## Aedes aegypti 5564249 (Uncharacterized protein)

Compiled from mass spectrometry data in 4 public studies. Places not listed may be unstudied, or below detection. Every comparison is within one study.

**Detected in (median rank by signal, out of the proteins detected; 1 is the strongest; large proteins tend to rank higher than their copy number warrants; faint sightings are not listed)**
- testis (Aedes aegypti with Wolbachia pipientis) [#320 of 2400 (1 study)]
- larva [#260 of 860 (1 study)]
- midgut [#820 of 2900 (1 study)]
- Aag-2 cells (Aedes aegypti with Chikungunya virus) [#620 of 1300 (1 study)]
- Aag-2 cells [#660 of 1400 (1 study)]

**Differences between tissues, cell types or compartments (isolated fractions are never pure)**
- Aedes aegypti | early embryo vs testis | quantified only in testis (n=3)